CTL1 Chitinase-like protein 1, Arabidopsis thaliana

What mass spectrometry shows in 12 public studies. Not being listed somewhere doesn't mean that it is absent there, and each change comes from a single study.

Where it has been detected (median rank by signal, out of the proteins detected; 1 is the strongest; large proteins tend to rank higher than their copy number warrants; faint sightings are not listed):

leaf trichomes	rank 630 of 940 (1 study)
whole plant	rank 2600 of 10000 (1 study)
seedling	rank 3300 of 5800 (3 studies, 2700 to 4600)
root	rank 4000 of 7600 (3 studies, 3500 to 5100)

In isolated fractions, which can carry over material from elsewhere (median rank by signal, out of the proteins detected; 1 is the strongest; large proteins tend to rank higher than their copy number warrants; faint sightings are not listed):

leaf, cell wall	rank 230 of 2300 (1 study)

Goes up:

apoplastic cell wall-associated proteins extracted with CaCl2 from rosettes of Arabidopsis thaliana accession Col-0; cold acclimation vs non-acclimated: 6.4-fold (n=4)
Arabidopsis thaliana plants; nitrogen starvation vs control with nitrogen, in atg8 nine-gene mutant: 2.5-fold (n=4)

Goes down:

leaves of mature rosette of Arabidopsis thaliana; ciaf1-1 mutant vs wild type Col-0: 1.4-fold (n=2)
Arabidopsis thaliana Col-0 plants; carbon starvation vs control with carbon: 1.6-fold (n=4)
Arabidopsis thaliana plants; carbon starvation vs control with carbon, in atg5 knockout: 2.7-fold (n=4)
Arabidopsis thaliana plants; carbon starvation vs control with carbon, in atg7 knockout: 2-fold (n=4)
Arabidopsis thaliana plants; carbon starvation vs control with carbon, in atg8 nine-gene mutant: 2.2-fold (n=4)